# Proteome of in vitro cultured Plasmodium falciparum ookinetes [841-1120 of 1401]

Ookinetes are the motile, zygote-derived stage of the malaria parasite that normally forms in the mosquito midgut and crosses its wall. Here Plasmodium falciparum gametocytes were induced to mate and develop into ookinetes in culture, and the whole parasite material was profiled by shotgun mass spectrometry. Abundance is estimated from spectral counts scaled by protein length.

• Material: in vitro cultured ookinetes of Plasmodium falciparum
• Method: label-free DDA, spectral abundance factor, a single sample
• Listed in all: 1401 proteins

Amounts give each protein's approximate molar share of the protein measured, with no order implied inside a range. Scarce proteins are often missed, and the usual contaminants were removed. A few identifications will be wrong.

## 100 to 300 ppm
AKAL (AKAP-like protein); AKIT1 (apicomplexan kinetochore protein 1, putative); AKIT5 (apicomplexan kinetochore protein 5, putative); ALP2a (actin-like protein, putative); ATAD3A (ATPase family AAA domain-containing protein 3A, putative); ATPTG12 (ATP synthase-associated protein, putative); ATPTG13 (ATP synthase-associated protein, putative); BDP7 (bromodomain protein 7); CBP1 (CX3CL1-binding protein 1); CCR4-4 (CCR4 domain-containing protein 4, putative); CEF1 (pre-mRNA-splicing factor CEF1, putative); CFIM25 (cleavage and polyadenylation specificity factor subunit 5, putative); CHT1 (Chitinase); CLAG9 (cytoadherence linked asexual protein 9); cpsSII (carbamoyl phosphate synthetase); CRK5 (cdc2-related protein kinase 5); CWC2 (pre-mRNA-splicing factor CWC2, putative); CYP87 (peptidyl-prolyl cis-trans isomerase); CYTB (cytochrome b); DHX36 (ATP-dependent RNA helicase DHX36, putative); DMAP1 (DNA methyltransferase 1-associated protein 1); DNA2 (DNA replication ATP-dependent helicase/nuclease DNA2, putative); EIF3K (eukaryotic translation initiation factor 3 subunit K, putative); FP1 (Falcipain-1); FP2A (Falcipain-2a); GEXP18 (Plasmodium exported protein, unknown function).
GEXP5 (gametocyte exported protein 5); GFPT (glutamine--fructose-6-phosphate aminotransferase [isomerizing], putative); GRASP (golgi re-assembly stacking protein 1, golgi re-assembly stacking protein 2); HRD1 (ERAD-associated E3 ubiquitin-protein ligase HRD1); IscS (Cysteine desulfurase IscS); KAHRP (knob-associated histidine-rich protein); Kelch10 (kelch protein K10); LRR8 (leucine-rich repeat protein); LSM1 (U6 snRNA-associated Sm-like protein LSm1, putative); MAL7P1.13 (Uncharacterized protein); MAL8P1.31 (Anamorsin homolog); MDM2 (SWIB/MDM2 domain-containing protein); MED18 (mediator of RNA polymerase II transcription subunit 18, putative); METAP1b (Methionine aminopeptidase 1b); METAP2 (methionine aminopeptidase 2); MiGS (microgamete surface protein MiGS, putative); MON1 (vacuolar fusion protein MON1, putative); NDUFA4 (cytochrome c oxidase subunit NDUFA4, putative); NFU1 (NifU-like protein, putative); NMNAT (nicotinamide/nicotinic acid mononucleotide adenylyltransferase); NT1 (Nucleoside transporter 1); ORC1 (Origin recognition complex subunit 1); PABP3 (polyadenylate-binding protein 3, putative); PATPL1 (patatin-like phospholipase 1); PDEalpha (cGMP-specific 3',5'-cyclic phosphodiesterase alpha); PDEdelta (cGMP-specific 3',5'-cyclic phosphodiesterase delta).
PF14_0570 (NAD(P)H-hydrate epimerase); Pgt1 (mRNA-capping enzyme subunit alpha); PMV (Plasmepsin V); PPT (phosphoenolpyruvate/phosphate translocator); PRELID (PRELI domain-containing protein, putative); PRL (protein tyrosine phosphatase); PRP40 (pre-mRNA-processing factor 40, putative); PRP46 (pre-mRNA-splicing factor PRP46, putative); PRPF6 (pre-mRNA-processing factor 6, putative); PTB (polypyrimidine tract-binding protein, putative); PTP6 (EMP1-trafficking protein); PyKII (pyruvate kinase 2); QCR6 (cytochrome b-c1 complex subunit 6, putative); RAB5b (Ras-related protein Rab-5B); REX1 (ring-exported protein 1); ROM1 (rhomboid protease ROM1); RON5 (rhoptry neck protein 5); RPA3 (replication factor A protein 3, putative); RRP45 (exosome complex component RRP45, putative); RRS1 (ribosome biogenesis regulatory protein, putative); SART1 (U4/U6.U5 tri-snRNP-associated protein 1, putative); SBP1 (skeleton-binding protein 1); SF3A2 (splicing factor 3A subunit 2, putative); SF3B1 (splicing factor 3B subunit 1, putative); SF3B2 (splicing factor 3B subunit 2, putative); SKP1 (suppressor of kinetochore protein 1).
SLY1 (Sec1 family protein, putative); SNP1 (U1 small nuclear ribonucleoprotein 70 kDa homolog, putative); SNRPA (U1 small nuclear ribonucleoprotein A, putative); SPC1 (signal peptidase complex subunit SPC1, putative); SPT5 (transcription elongation factor SPT5, putative); STX16 (syntaxin-16, putative); SUB2 (Subtilisin-like protease 2); SYN17 (syntaxin, Qa-SNARE family); SYN6 (SNARE protein, putative); TPT (triose phosphate transporter); TTL (tubulin--tyrosine ligase, putative); UNC (myosin-specific chaperone UNC, putative); UPF1 (regulator of nonsense transcripts 1, putative); UT (HECT-type E3 ubiquitin ligase UT).

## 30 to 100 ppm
AARP1 (asparagine and aspartate rich protein 1); AAT1 (Putative amino acid transporter AAT1); AKIT3 (apicomplexan kinetochore protein 3, putative); AKIT8 (apicomplexan kinetochore protein 8, putative); AKIT9 (apicomplexan kinetochore protein 9, putative); AP2-I (AP2 domain transcription factor AP2-I); AP2-MU (AP-2 complex subunit mu); APH (acylated pleckstrin-homology domain-containing protein, putative).
ApiAP2 (AP2 domain transcription factor AP2-O2, putative); ApiCOX19 (cytochrome c oxidase subunit ApiCOX19, putative); ApiCOX24 (cytochrome c oxidase subunit ApiCOX24, putative); AQR (intron-binding protein aquarius, putative); ARFGAP2 (ADP-ribosylation factor GTPase-activating protein 2); ARFGEF (Sec7 domain-containing protein ARFGEF, putative); AT1 (acetyl-CoA transporter 1, putative); ATG8 (autophagy-related protein 8).
ATP2 (phospholipid-transporting ATPase 2); ATP8 (ATP synthase-associated protein, putative); ATPTG3 (ATP synthase-associated protein, putative); BOS1 (protein transport protein BOS1, putative); C2DMA (C2 domain-containing membrane protein); CAF16 (CCR4-associated factor 16, putative); CAPD3 (condensin-2 complex subunit D3, putative); CAPG2 (condensin-2 complex subunit G2, putative).
CAPH2 (condensin-2 complex subunit H2, putative); CDC50C (cell division control protein CDC50C); CDF (cation diffusion facilitator family protein, putative); CDPK2 (Calcium-dependent protein kinase 2); CDS (cytidine diphosphate-diacylglycerol synthase); CEP72 (centrosomal protein CEP72, putative); CHD1 (chromodomain-helicase-DNA-binding protein 1 homolog, putative); CLAG8 (cytoadherence linked asexual protein 8).
CLC (clathrin light chain, putative); CLK3 (cyclin-dependent-like kinase CLK3); CLP1 (polyribonucleotide 5'-hydroxyl-kinase Clp1, putative); COX15 (cytochrome c oxidase assembly protein COX15, putative); CPbeta (F-actin-capping protein subunit beta, putative); CPO (coproporphyrinogen-III oxidase); CRK2 (Cyclin-dependent kinase 2 homolog); CuTP (copper-transporting ATPase).
CWC15 (pre-mRNA-splicing factor CWC15, putative); CWC22 (pre-mRNA-splicing factor CWC22, putative); CYP19C (peptidyl-prolyl cis-trans isomerase); CYP24 (peptidyl-prolyl cis-trans isomerase); DDX41 (ATP-dependent RNA helicase DDX41, putative); DDX42 (ATP-dependent RNA helicase DDX42, putative); DEH (3-hydroxyacyl-CoA dehydratase DEH); Der1-2 (DER1-like protein, putative).
DH60 (DNA helicase 60); DHHC2 (palmitoyltransferase DHHC2, putative); DMT1 (drug/metabolite transporter DMT1, putative); DnaJ (chaperone protein DnaJ); DPAP1 (Dipeptidyl aminopeptidase 1); DPH1 (diphthamide biosynthesis protein 1, putative); DPH7 (diphthine methyltransferase, putative); DYN2 (dynamin-like protein).
EMC4 (ER membrane protein complex subunit 4, putative); EPS15 (Eps15-like protein); ETRAMP2 (early transcribed membrane protein 2); ETRAMP5 (early transcribed membrane protein 5); GCD14 (tRNA (adenine(58)-N(1))-methyltransferase catalytic subunit TRM61, putative); GCH1 (GTP cyclohydrolase 1); GEXP04 (Plasmodium exported protein (PHISTb), unknown function); GEXP14 (Plasmodium exported protein, unknown function).
GEXP15 (protein GEXP15); GEXP19 (conserved Plasmodium protein, unknown function); GOT1 (protein transport protein GOT1, putative); GP1 (golgi protein 1); GPAA1 (glycosylphosphatidylinositol anchor attachment 1 protein, putative); GPI8 (GPI-anchor transamidase, putative); HCS1 (biotin--protein ligase 1); HlyIII (hemolysin III).
HU (bacterial histone-like protein); IMC1i (inner membrane complex protein 1i, putative); KAE1 (tRNA N6-adenosine threonylcarbamoyltransferase); LipL1 (Lipoate--protein ligase 1); LRR11 (leucine-rich repeat protein); LRR2 (leucine-rich repeat protein); MCA3 (Metacaspase-3); MCMBP (mini-chromosome maintenance complex-binding protein).
MED17 (mediator of RNA polymerase II transcription subunit 17, putative); MED6 (mediator of RNA polymerase II transcription subunit 6, putative); MED7 (mediator of RNA polymerase II transcription subunit 7, putative); MESA (mature parasite-infected erythrocyte surface antigen); MPC2 (mitochondrial pyruvate carrier protein 2, putative); MPODD (protein MPODD, putative); MSP2 (Merozoite surface protein 2); MT-A70.2 (N6-adenosine-methyltransferase, putative).
MTIP (myosin A-tail interacting protein); MTR3 (exosome complex component MTR3, putative); MTR4 (ATP-dependent RNA helicase MTR4); MTRAP (merozoite TRAP-like protein); MyoF (myosin F, putative); NEK1 (NIMA related kinase 1); NEK2 (NIMA related kinase 2); NEMF (nuclear export mediator factor NEMF, putative).
NIF2 (NLI interacting factor-like phosphatase, putative); NIF4 (NLI interacting factor-like phosphatase, putative); NOS (nitric oxide synthase, putative); NPT1 (novel putative transporter 1, putative); NUP116 (nucleoporin NUP116/NSP116, putative); NUP221 (nucleoporin NUP221, putative); OCT1 (mitochondrial intermediate peptidase, putative); OST1 (dolichyl-diphosphooligosaccharide--protein glycosyltransferase subunit OST1, putative).
P44 (general transcription factor IIH subunit 2); PAT (pantothenate transporter); PDK1 (3-phosphoinositide-dependent protein kinase 1); PEX4 (ubiquitin-conjugating enzyme E2 PEX4, putative); Pf11-1 (gametocyte-specific protein); PF12 (Merozoite surface protein P12); PF3D7_0514600 (Ribose-5-phosphate isomerase); PF3D7_1116500 (Folate transporter 2).
PF92 (Merozoite surface protein P92); PFC0760c (Protein PFC0760c); PfD80 (Plasmodium exported protein (PHISTb), unknown function); Pfg14-744 (Plasmodium exported protein (PHIST), unknown function); PFS12P (Surface protein P12p); PFS38 (Merozoite surface protein P38); PIC1 (PhIL1-interacting candidate PIC1); PIC5 (PhIL1-interacting candidate PIC5).
PIP5K (Phosphatidylinositol 4-phosphate 5-kinase); PiT (sodium-dependent phosphate transporter); PMS1 (DNA mismatch repair protein PMS1, putative); PMX (Plasmepsin X); PPM1 (protein phosphatase PPM1, putative); PRP22 (pre-mRNA-splicing factor ATP-dependent RNA helicase PRP22, putative); PRP45 (pre-mRNA-processing protein 45, putative); PRP5 (pre-mRNA-processing ATP-dependent RNA helicase PRP5, putative).
PRPF3 (U4/U6 small nuclear ribonucleoprotein PRP3, putative); PRPF31 (U4/U6 small nuclear ribonucleoprotein PRP31, putative); PRPF4 (U4/U6 small nuclear ribonucleoprotein PRP4, putative); PSOP24 (secreted ookinete protein, putative); PTEX88 (translocon component PTEX88); PTP1 (protein tyrosine phosphatase, putative); PTP2 (EMP1-trafficking protein); PTP4 (EMP1-trafficking protein).
PV2 (parasitophorous vacuolar protein 2); RAD5 (DNA repair protein RAD5, putative); RAD51 (DNA repair protein RAD51); RALP1 (rhoptry-associated leucine zipper-like protein 1); RFUL (RING finger E3 ubiquitin-protein ligase); RKIP (Putative phosphatidylethanolamine-binding protein); ROK1 (ATP-dependent RNA helicase ROK1, putative); ROM10 (rhomboid protease ROM10).
ROM4 (rhomboid protease ROM4); RON4 (rhoptry neck protein 4); RPC25 (DNA-directed RNA polymerase III subunit RPC8, putative); RPC40 (DNA-directed RNA polymerases I and III subunit RPAC1, putative); SAS6 (spindle assembly abnormal protein 6, putative); SCD (stearoyl-CoA desaturase); SDHC (mitochondrial respiratory chain complex II subunit, putative); SEC20 (protein transport protein SEC20, putative).
SEC61B (protein transport protein SEC61 subunit beta, putative); SET6 (histone-lysine N-methyltransferase, putative); SKA2 (spindle and kinetochore-associated protein 2, putative); SNF7 (vacuolar-sorting protein SNF7, putative); SOC2 (protein SOC2, putative); SOD2 (superoxide dismutase); SPC24 (kinetochore protein SPC24, putative); SPT (serine palmitoyltransferase, putative).
SPT6 (transcription elongation factor SPT6, putative); SR10 (serpentine receptor 10); STX6 (syntaxin-6, putative); SYN18 (syntaxin, Qa-SNARE family); SYN2 (syntaxin, Qa-SNARE family); SYN5 (syntaxin, Qa-SNARE family); TAP42 (type 2A phosphatase-associated protein 42, putative); THO2 (THO complex subunit 2, putative).
ThzK (hydroxyethylthiazole kinase); TIM17 (mitochondrial import inner membrane translocase subunit TIM17, putative); TIM44 (mitochondrial import inner membrane translocase subunit TIM44, putative); TMCO1 (transmembrane and coiled-coil domain-containing protein 1, putative); TMEM147 (transmembrane protein 147, putative); TRM1 (tRNA (guanine(26)-N(2))-dimethyltransferase, putative); TRX3 (Thioredoxin 3); TSR1 (ribosome biogenesis protein TSR1, putative).
UBA4 (adenylyltransferase and sulfurtransferase UBA4, putative); UPF3B (regulator of nonsense transcripts 3B, putative); URM1 (ubiquitin-related modifier 1, putative); VTI1 (SNARE protein, putative); WBP1 (dolichyl-diphosphooligosaccharide--protein glycosyltransferase subunit WBP1, putative); WDR70 (WD repeat-containing protein 70, putative); WTAP (pre-mRNA-splicing regulator WTAP, putative); XAB2 (pre-mRNA-splicing factor SYF1, putative).
YHM2 (citrate/oxoglutarate carrier protein, putative); YIF1 (protein transport protein YIF1, putative); YIP1 (protein transport protein YIP1, putative); YKT6.1 (SNARE protein).